**TG 18:2_34:2**

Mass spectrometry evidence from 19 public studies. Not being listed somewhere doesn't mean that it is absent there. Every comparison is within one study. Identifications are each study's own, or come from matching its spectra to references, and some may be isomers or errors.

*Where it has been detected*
- blood plasma (Homo sapiens) | 4 studies
- liver (Mus musculus) | 2 studies
- blood plasma (Mus musculus) | 2 studies
- blood serum (Bos taurus) | 1 study
- blood serum (Homo sapiens) | 1 study
- umbilical cord blood plasma (Homo sapiens) | 1 study
- MCF-7 cells (Homo sapiens) | 1 study
- T-47D cells (Homo sapiens) | 1 study
- feces (Homo sapiens) | 1 study
- A549 cells (Homo sapiens) | 1 study
- T3M4 cells (Homo sapiens) | 1 study
- bone marrow-derived macrophages (Mus musculus) | 1 study
- liver tumor (Mus musculus) | 1 study
- white adipose tissue (Myotis lucifugus) | 1 study
- liver (Rattus norvegicus) | 1 study

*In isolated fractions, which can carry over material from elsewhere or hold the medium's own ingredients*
- SH-SY5Y cells, endolysosomes (Homo sapiens) | 1 study

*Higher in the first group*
- long-chain triglyceride ketogenic diet vs control diet, in plasma of mice bearing A375 human melanoma xenografts: 2.7× (n=11)
- LCT-MCT ketogenic diet vs control diet, in plasma of mice bearing A375 human melanoma xenografts: 2.2× (n=10)
- long-chain triglyceride ketogenic diet vs control diet, in plasma of mice bearing WM3000 human melanoma xenografts: 3.5× (n=12)
- LCT-MCT ketogenic diet vs control diet, in plasma of mice bearing WM3000 human melanoma xenografts: 2.9× (n=12)
- streptozotocin-induced diabetes (16 weeks) vs non-diabetic vehicle, in blood plasma of adult male FVB/NJ mice: 2.4× (n=6)
- TLR2 ligand (48 h) vs no ligand, both preloaded with acetylated LDL, in bone marrow-derived macrophages from male C57BL/6J mice: 1.6× (n=4)
- TLR3 ligand (48 h) vs no ligand, both preloaded with acetylated LDL, in bone marrow-derived macrophages from male C57BL/6J mice: 5.4× (n=4)
- TLR4 ligand (48 h) vs no ligand, both preloaded with acetylated LDL, in bone marrow-derived macrophages from male C57BL/6J mice: 17× (n=4)
- TLR7 ligand (48 h) vs no ligand, both preloaded with acetylated LDL, in bone marrow-derived macrophages from male C57BL/6J mice: 12× (n=4)
- TLR9 ligand (48 h) vs no ligand, both preloaded with acetylated LDL, in bone marrow-derived macrophages from male C57BL/6J mice: 2.4× (n=4)
- TLR3 ligand (24 h) vs untreated, in bone marrow-derived macrophages differentiated in culture from C57BL/6J mice: 1.9× (n=4)
- TLR2 ligand (48 h) vs untreated, in bone marrow-derived macrophages differentiated in culture from C57BL/6J mice: 2× (n=4)
- TLR3 ligand (48 h) vs untreated, in bone marrow-derived macrophages differentiated in culture from C57BL/6J mice: 12× (n=4)
- TLR4 ligand (48 h) vs untreated, in bone marrow-derived macrophages differentiated in culture from C57BL/6J mice: 5.3× (n=4); this study has 2 more such comparisons
- TLR2 ligand (48 h) vs untreated, in bone marrow-derived macrophages from C57BL/6J mice: 2.3× (n=4)
- TLR3 ligand (48 h) vs untreated, in bone marrow-derived macrophages from C57BL/6J mice: 15× (n=4)
- TLR4 ligand (48 h) vs untreated, in bone marrow-derived macrophages from C57BL/6J mice: 6.5× (n=4)
- TLR7 ligand (48 h) vs untreated, in bone marrow-derived macrophages from C57BL/6J mice: 5.6× (n=4)
- TLR9 ligand (48 h) vs untreated, in bone marrow-derived macrophages from C57BL/6J mice: 2.6× (n=4)
- interferon-gamma vs untreated, in bone marrow-derived macrophages from C57BL/6J mice, wild-type: 2.2× (n=4)
- TLR3 ligand vs untreated, in bone marrow-derived macrophages from C57BL/6J mice, wild-type: 4.2× (n=4)
- TLR4 ligand vs untreated, in bone marrow-derived macrophages from C57BL/6J mice, wild-type: 2.2× (n=4)
- TLR4 ligand plus interferon-gamma vs untreated, in bone marrow-derived macrophages from C57BL/6J mice, wild-type: 10× (n=4); this study has 3 more such comparisons
- high fat diet vs control diet, both PBS injected, in liver of adult male C57BL/6N mice: 3.8× (n=4)
- giredestrant (7 days) vs DMSO, in human MCF-7 breast cancer cells: 1.7× (n=4)
- giredestrant plus palbociclib (7 days) vs DMSO, in human MCF-7 breast cancer cells: 2.9× (n=4)

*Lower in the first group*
- giredestrant plus palbociclib (7 days) vs DMSO, in human T-47D breast cancer cells: 1.5× (n=4)